# Oryza sativa Os01g0235700 protein (Os01g0235700)

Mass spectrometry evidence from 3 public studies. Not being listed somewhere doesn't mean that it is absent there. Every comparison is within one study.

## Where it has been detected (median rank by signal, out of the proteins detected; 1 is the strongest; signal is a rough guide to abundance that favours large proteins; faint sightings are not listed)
seed | #3500 of 6000 (1 study)
leaf | #4000 of 6200 (1 study)

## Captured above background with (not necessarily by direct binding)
pull-downs from native extracts of 2-week-old rice seedlings; pull-down from GPX1-overexpressing line vs wild type: 4.4x (n=3)